Trypanosoma cruzi Tc00.1047053506797.120, RRM domain-containing protein

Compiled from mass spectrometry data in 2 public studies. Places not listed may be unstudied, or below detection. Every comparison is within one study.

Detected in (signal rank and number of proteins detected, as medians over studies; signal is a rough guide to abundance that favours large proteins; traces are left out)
epimastigotes  #580 of 7500 (1 study)
amastigotes  #830 of 4700 (1 study)
trypomastigotes  #890 of 3400 (1 study)
cultured cells  #810 of 1900 (1 study)
cultured cells  #900 of 1900 (1 study)